APZ42_014122 (Microtubule-associated protein futsch) in Daphnia magna [A0A162Q0D6]

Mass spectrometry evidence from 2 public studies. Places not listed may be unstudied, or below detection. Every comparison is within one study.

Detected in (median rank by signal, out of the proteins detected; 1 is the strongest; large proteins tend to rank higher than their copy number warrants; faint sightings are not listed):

* whole body | rank 1500 of 4400 (1 study)
* whole organism | rank 1100 of 2300 (1 study)
* gut | rank 2900 of 5000 (1 study)